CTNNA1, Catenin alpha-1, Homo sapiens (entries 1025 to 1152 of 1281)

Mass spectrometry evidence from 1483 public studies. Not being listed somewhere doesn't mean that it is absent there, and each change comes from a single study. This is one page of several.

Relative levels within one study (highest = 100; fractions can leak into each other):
• fractions of MDA-MB-231 cells: motile vesicles 100, large extracellular vesicles 68, small extracellular vesicles 54, blebbisomes 50

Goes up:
• primary B cells isolated from human peripheral blood and cultured; EBV infection (2 days) vs uninfected: 2x (n=3)
• primary B cells isolated from human peripheral blood and cultured; EBV infection (4 days) vs uninfected: 2.9x (n=3)
• primary B cells isolated from human peripheral blood and cultured; EBV infection (7 days) vs uninfected: 3.3x (n=3)
• primary B cells isolated from human peripheral blood and cultured; EBV infection (14 days) vs uninfected: 3.8x (n=3)
• primary B cells isolated from human peripheral blood and cultured; EBV infection (28 days) vs uninfected: 3x (n=3)
• embryoid bodies differentiated from human HS980 embryonic stem cells vs human HS980 embryonic stem cells; embryoid body differentiation vs undifferentiated stem cells: 1.8x (n=3)
• esophageal biopsies from humans; Barrett's esophagus vs normal esophagus: 2.1x (n=5)
• human H1944 lung adenocarcinoma cells grown after hormone deprivation; hydrocortisone (2.75 µM, 48 h) vs vehicle: 1.5x (n=3)
• culture medium of human HaCaT keratinocytes; V8 protease (24 h) vs vehicle control: 1.9x (n=5)
• left ventricular heart tissue of humans; Barth syndrome vs non-failing donors: 1.5x (n=13)
• cytosolic fraction of human HEK293 cells; MG132 vs untreated, in wild type: 1.8x (n=3)
• cytosolic fraction of human HEK293 cells; MG132 vs untreated, in Tim8b knockout: 1.8x (n=3)
• extracellular vesicles from human HEK-293T cells; TSPAN2 overexpression vs CD63 overexpression: 2.2x (n=3)
• human HEK293T cells; MG132 vs DMSO in complete medium: 1.8x (n=4)
• human induced pluripotent stem cells undergoing hepatogenic differentiation; day 12 of HC3X differentiation vs day 0 undifferentiated: 1.5x (n=4)
• human induced pluripotent stem cells undergoing hepatogenic differentiation; day 20 of HC3X differentiation vs day 0 undifferentiated: 1.6x (n=4)
• human HT-1080 fibrosarcoma cells; elesclomol with CuCl2 vs vehicle (DMSO): 1.5x (n=3)
• human HT-29 colorectal adenocarcinoma cells; 25 µM mitragynine (24 h) vs DMSO vehicle: 1.6x (n=5)
• human HT-29 colorectal adenocarcinoma cells; 50 µM mitragynine (24 h) vs DMSO vehicle: 1.8x (n=5)
• induced hepatocytes differentiated from human iPSCs in culture vs human induced pluripotent stem cells; induced hepatocytes vs iPSCs, both control: 1.7x (n=5)
• human induced pluripotent stem cells differentiated into keratinocytes in culture; day 17 of differentiation vs day 0: 2.3x (n=5)
• human NGN3-inducible iPSC-derived neurons (NGN3m line) differentiated in culture; day 5 vs day 0 of doxycycline-induced NGN3 differentiation: 1.9x (n=3)
• human NGN3-inducible iPSC-derived neurons (NGN3m line) differentiated in culture; day 5 vs day 3 of doxycycline-induced NGN3 differentiation: 3x (n=3)
• human Ff-I01 iPSCs differentiated into hepatocyte-like cells in 2D culture; day 7 of differentiation vs day 0 iPSCs: 1.6x (n=3)
• human Ff-I01 iPSCs differentiated into hepatocyte-like cells in 2D culture; day 9 of differentiation vs day 0 iPSCs: 1.9x (n=3)
• human Ff-I01 iPSCs differentiated into hepatocyte-like cells in 2D culture; day 11 of differentiation vs day 0 iPSCs: 2.3x (n=3)
• human Ff-I01 iPSCs differentiated into hepatocyte-like cells in 2D culture; day 13 of differentiation vs day 0 iPSCs: 3.1x (n=3); this study has 2 more such comparisons
• human jejunal enteroids derived from adult stem cells; apical-out suspension culture vs Matrigel culture, both in differentiation medium for 6 days: 1.6x (n=4)
• formalin-fixed paraffin-embedded kidney explant tissue from humans; diabetic kidney disease vs non-diseased kidney: 1.7x (n=5)
• human LUHMES cells differentiated towards neurons in culture; day 15 of differentiation vs day 0, wild type: 2.3x (n=3)
• monocyte-derived myeloid cells from healthy human blood donors vs monocytes from healthy human blood donors; M1 macrophages vs monocytes: 2.7x (n=3)
• monocyte-derived myeloid cells from healthy human blood donors vs monocytes from healthy human blood donors; M2 macrophages vs monocytes: 5.1x (n=3)
• human MDA-MB-468 breast cancer cells; CD44 siRNA knockdown vs control: 1.3x (n=3)
• CD14+ monocytes purified from human peripheral blood and cultured 4 h in RPMI with 5% FCS; LPS (100 ng/ml, 4 h) vs unstimulated: 5.5x (n=3)
• hSYN1::dTomato-positive cells FACS-sorted from telencephalic organoids grown from human H9 dual reporter stem cells; day 120 vs day 40 in hSYN1::dTomato+ neurons: 1.5x (n=3)
• human PANC-1 pancreatic cancer cells; RMC-7977 (168 h) vs DMSO: 1.5x (n=3)
• human PaTu-8902 pancreatic cancer cells; 500 nM brequinar (7 days) vs DMSO: 1.5x (n=3)
• human PaTu-8902 pancreatic cancer cells; 5 uM brequinar (7 days) vs DMSO: 1.6x (n=3)
• human ReNcell neural stem cells differentiated into neurons; day 3 vs day 0 of neuronal induction, 2D culture: 1.7x (n=2)
• human ReNcell neural stem cells differentiated into neurons; day 8 vs day 0 of neuronal induction, 2D culture: 1.8x (n=2)
• human ReNcell neural stem cells differentiated into neurons; day 18 vs day 0 of neuronal induction, 2D culture: 1.5x (n=2)
• human ReNcell neural stem cells differentiated into neurons; day 3 vs day 0 of neuronal induction, 3D culture: 1.4x (n=2)
• human SH-SY5Y neuroblastoma cells; retinoic acid (7 days) vs vehicle: 1.7x (n=3)
• human SH-SY5Y neuroblastoma cells; FT671 vs DMSO, undifferentiated: 1.6x (n=3)
• human SH-SY5Y neuroblastoma cells; retinoic acid in 10% FBS for 6 days vs undifferentiated: 1.7x (n=3)
• human SH-SY5Y neuroblastoma cells; retinoic acid then retinoic acid plus TPA in 10% FBS for 6 days vs undifferentiated: 2.2x (n=3)
• human SH-SY5Y neuroblastoma cells; retinoic acid in 3% FBS for 6 days vs undifferentiated: 1.6x (n=3)
• human SH-SY5Y neuroblastoma cells; retinoic acid then retinoic acid plus TPA in 3% FBS for 6 days vs undifferentiated: 1.5x (n=3)
• formalin-fixed paraffin-embedded testis biopsies from men with azoospermia; Sertoli cell only syndrome vs obstructive azoospermia with normal spermatogenesis: 4x (n=9)
• human naive pluripotent stem cells differentiated in 2D culture toward trophectoderm; 2% DMSO vs N2B27 medium without DMSO: 1.8x
• chromatin fraction of human U2OS cells; H2O2 (20 min) vs untreated: 1.8x (n=4)
• chromatin fraction of human U2OS cells; H2O2 (60 min) vs untreated: 3.2x (n=4)

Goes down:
• human A549 lung carcinoma cells (lysate); actinomycin D + nutlin-3a vs untreated: 3.2x (n=3)
• adrenal gland tissue from children; adrenocortical tumour vs normal adrenal tissue: 1.5x (n=32)
• high-abundance-protein-depleted serum from adult humans; COVID-19 patients vs healthy controls: 2x (n=7)
• human Caki-1 clear cell renal carcinoma cells; ERRα shRNA knockdown vs control shRNA: 1.7x (n=3)
• extracellular vesicles isolated from the interstitium of human colon tissue; colon tumour vs non-tumour mucosa: 2.7x (n=10)
• conditioned basal media from primary human coronary artery smooth muscle cells; L37AY40A mutant anastellin (30 µM, 24 h) vs untreated: 2.6x (n=3)
• 10-week cortical organoids differentiated from human induced pluripotent stem cells vs human induced pluripotent stem cells (UCLiOO017-A-1 line); cortical organoids (BrainPhys medium) vs undifferentiated iPSCs: 1.9x (n=3)
• human neocortex-derived neuroepithelial stem cell cultures; 90 days of differentiation vs undifferentiated stem cells: 1.7x (n=3)
• adipocytes differentiated in culture from stromal vascular fraction cells of human subcutaneous adipose tissue; rosiglitazone vs solvent control: 2.5x (n=7)
• FACS-sorted erythroid cells from in vitro differentiation of human CD34+ hematopoietic stem and progenitor cells; orthochromatic stage vs polychromatophilic stage: 1.8x (n=4)
• human HaCaT keratinocyte cell line; UVA irradiation (24 h) vs unirradiated: 1.6x (n=5)
• human HEK293 cells; CC-885 (1 µM, 24 h) vs DMSO: 1.3x (n=3)
• human HEK293 cells; COX6B1 knockout vs wild type: 1.6x (n=3)
• human HepG2 hepatoma cells; diclofenac plus interleukin-6 vs interleukin-6 alone: 1.5x (n=3)
• human HepG2 hepatoma cells; diclofenac vs DMSO vehicle: 1.5x (n=3)
• human HFF-1 foreskin fibroblasts; HCMV infection (72 h) vs mock, in wild-type cells: 1.7x (n=4)
• human HFF-1 foreskin fibroblasts; HCMV infection (72 h) vs mock, in ZAP knockout cells: 1.8x (n=4)
• human HFFF-TERT fibroblasts, cell-surface glycoprotein enrichment; vaccinia virus infection (18 h) vs mock: 1.7x (n=2)
• human Huh7 hepatoma cells; MERS-CoV infection (24 h) vs mock: 1.6x (n=3)
• proliferative early-passage human IMR90 lung fibroblasts; Inflachromene (5 days) vs untreated: 1.5x (n=3)
• human hiPSC-derived Ngn2-induced neurons vs human hiPSCs; Ngn2-induced neurons (18 days) vs hiPSCs: 2.2x (n=2)
• H9 human embryonic stem cells differentiating into induced neurons by NGN2 induction; day 8 vs day 0 of neuronal differentiation: 1.4x (n=2)
• human iPSC-derived NGN2-induced glial-free excitatory neurons (igNeurons) differentiated from iPSCs; 9 days of differentiation vs undifferentiated iPSCs: 2x (n=3)
• human iPSC-derived cells carrying doxycycline-inducible NGN2, cultured feeder-free; day 7 of neuronal induction vs undifferentiated iPSCs: 2.8x (n=3)
• human iPSC-derived cells carrying doxycycline-inducible NGN2, cultured feeder-free; day 14 of neuronal induction vs undifferentiated iPSCs: 2.6x (n=3)
• small extracellular vesicles from the supernatant of human iPSC-derived astrocytes; JC polyomavirus infection (day 14) vs mock infection: 1.8x (n=4)
• small extracellular vesicles from the supernatant of human iPSC-derived astrocytes; JC polyomavirus infection (day 21) vs mock infection: 1.8x (n=4)
• small extracellular vesicles from the supernatant of human iPSC-derived astrocytes; JC polyomavirus infection (day 28) vs mock infection: 1.6x (n=4)
• human iPSC-derived cardiomyocytes; day 60 vs day 5 of maturation, cTnC D65A mutant: 2.4x (n=3)
• human KOLF2.1J iPSCs differentiated into neurons in culture; day 14 of neuronal differentiation vs undifferentiated iPSCs: 1.8x (n=5)
• human KOLF2.1J iPSCs differentiated into neurons in culture; day 21 of neuronal differentiation vs undifferentiated iPSCs: 2.2x (n=5)
• human NGN3-inducible iPSC-derived neurons (NGN3m line) differentiated in culture; day 3 vs day 0 of doxycycline-induced NGN3 differentiation: 1.5x (n=3)
• human K029A melanoma cells; chronic BRAF-inhibitor resistant vs parental, both DMSO-treated: 1.5x (n=3)
• lung tissue biopsies from adult patients; idiopathic pulmonary fibrosis vs control: 1.6x (n=11)
• lung tissue of non-small cell lung cancer patients; lung tumor vs normal tumor-adjacent tissue: 1.6x (n=25)
• membrane proteins from human lung adenocarcinoma cell lines; CL1-5 cell line vs CL1-0 cell line: 3.1x (n=3)
• human MDA-MB-231 breast cancer cells vs human MCF-10A breast epithelial cells; MDA-MB-231 triple-negative breast cancer cells vs non-tumorigenic MCF-10A cells: 2.4x (n=9)
• WHO grade I meningioma tumour tissue from patients; formalin-fixed paraffin-embedded vs fresh frozen preservation: 2.9x (n=8)
• monocyte-derived myeloid cells from healthy human blood donors; CAF-induced MDSC vs immature dendritic cells: 1.9x (n=3)
• human NB1 neuroblastoma cells; ALKAL2 with lorlatinib vs ALKAL2 alone, 24 h: 1.3x (n=2)
• laser-microdissected cells from formalin-fixed prostate tissue of a patient with signet ring cell carcinoma; signet ring carcinoma cells vs non-cancerous epithelial cells: 2.1x (n=3)
• human induced pluripotent stem cell-derived retinal pigment epithelium monolayers; 12 h after enzymatic dissociation vs undissociated monolayer: 1.4x (n=3)
• human RPE1 cells arrested in G1 with palbociclib; enlarged cells vs contact-inhibited cells, both in palbociclib for 6 days: 1.3x (n=3)
• in vitro differentiated human SGBS adipocytes; rosiglitazone vs DMSO (8 days): 1.6x (n=3)
• human SKBR3 cells; 10-fold excess cysteine vs complete medium (24 h): 1.5x (n=3)
• human SW620 colorectal adenocarcinoma cells vs human SW480 colorectal adenocarcinoma cells; SW620 vs SW480 cells: 1.9x (n=3)
• intact dorsal forebrain-enriched telencephalic organoids grown from human H9 embryonic stem cells; day 90 vs day 60: 1.3x (n=3)
• undifferentiated human THP-1 monocytic cells; 20 nm ammonium gold nanoparticles (15 µg/mL, 24 h) vs untreated: 2.6x (n=3)
• PMA-differentiated human THP-1 macrophages; MVA infection (12 h) vs mock-infected (12 h): 1.3x (n=2)
• human thymus tissue; type B3 thymoma vs type A thymoma: 2x (n=5)
• human U937 promonocytic cells; DON plus prostratin vs untreated: 1.3x (n=3)
• primary human umbilical vein endothelial cells (HUVEC); 1 mM glyoxal (48 h) vs untreated: 2.1x (n=4)

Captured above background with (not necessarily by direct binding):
• streptavidin pull-downs from human 16HBE bronchial epithelial cells; CAR-BirA BioID vs control construct: 48x (n=4)
• anti-FLAG pull-downs from human 293FT cells; FLAG-SPSB1 pull-down vs empty vector pull-down: 24x (n=4)
• extracellular vesicles from primary human adipose-derived stem/stromal cells cultured in serum-free medium vs conditioned medium of primary human adipose-derived stem/stromal cells cultured in serum-free medium; extracellular vesicles vs conditioned medium: quantified only in ASC vesicles (n=3)
• surface-biotinylated proteins from immortalized human astrocyte cell line; biotin-labelled surface pull-down vs no-biotin control: quantified only in Astro biotin (n=3)
• immunoprecipitates from human CL68 lung adenocarcinoma cells (EGFR Del19/T790M); cetuximab (EGFR) pull-down vs mouse IgG, CL68 cells: quantified only in CL68 EGFR (n=3)
• avidin pull-downs from cultured human epithelial cells surface-labelled on ice; furan-biotin BF6 with NBS oxidation vs DMSO only: quantified only in BF6 + NBS (n=3)
• immunoprecipitates from human HCT116 cells; AXIN1 pull-down vs rabbit IgG, both DMSO 30 min: 2.7x (n=4)
• Sec61b pull-downs from human HEK293 cells; wild-type Sec61b pull-down vs control pull-down: 6.6x (n=2)
• anti-FLAG pull-downs from human HEK293 cells; FLAG-ACAD11 pull-down vs empty vector control pull-down: 2.2x (n=5)
• BirA*-FLAG bait BioID streptavidin pull-downs from human Flp-In T-REx 293 cells; Kir2.1 wild-type BioID vs transmembrane control BioID: 5.4x (n=3)
• anti-HA pull-downs from human HEK293 cells; P44L HA-N-MYC pull-down vs control pull-down: 2.2x (n=2)
• streptavidin pull-downs from human Flp-In T-REx HEK293 cells expressing BirA* fusion proteins, treated with tetracycline and biotin; EPHB6-BirA*-FLAG pull-down vs YFP-BirA*-FLAG control: 21x (n=3)
• streptavidin pull-downs of APEX-ABCC4 proximity labeling in ABCC4-knockout HEK293 cells; APEX-ABCC4 vs knockout cells without APEX construct, DMSO-treated: quantified only in ABCC4 DMSO (n=2)
• streptavidin pull-downs of miniTurbo proximity labelling in human Flp-In T-REx 293 cells; LYN-miniTurbo pull-down vs GFP-miniTurbo, both DMSO: 5x (n=3)
• GFP-Trap pull-downs from human HEK293 cells overexpressing EGFP-tagged constructs; EGFP-MAST1 truncation mast27 pull-down vs EGFP alone: 10x (n=3)
• GFP-Trap pull-downs from human HEK293 cells overexpressing EGFP-tagged constructs; EGFP-MAST1 truncation mast168 pull-down vs EGFP alone: 9.8x (n=3)
• Virotrap anti-FLAG pull-downs of particles from human HEK293T cells; NTR proteoform bait vs eDHFR control bait: 2.8x (n=3)
• streptavidin pull-downs from human HEK293T cells; miniTurbo-CSNK1G1 (30 min biotin) vs miniTurbo-V5 alone (60 min biotin): quantified only in CK1γ1 bait (n=3)
• streptavidin pull-downs from human HEK293T cells; miniTurbo-CSNK1G2 (30 min biotin) vs miniTurbo-V5 alone (60 min biotin): quantified only in CK1γ2 bait (n=3)
• streptavidin pull-downs from human HEK293T cells; miniTurbo-CSNK1G3 (30 min biotin) vs miniTurbo-V5 alone (60 min biotin): quantified only in CK1γ3 bait (n=3)
• anti-FLAG pull-downs from human HEK293T cells expressing dCas9 and a CXCR4-targeting gRNA; MCP-HSF1-VIRF2 pull-down vs unfused MCP pull-down: 3.3x (n=4)
• anti-FLAG pull-downs from human HEK293T cells expressing dCas9 and a CXCR4-targeting gRNA; MCP-MLLx3-HSF1 pull-down vs unfused MCP pull-down: 3x (n=4)
• anti-FLAG pull-downs from human HEK293T cells expressing dCas9 and a CXCR4-targeting gRNA; MCP-BEL1-VP16x2 pull-down vs unfused MCP pull-down: 3.3x (n=4)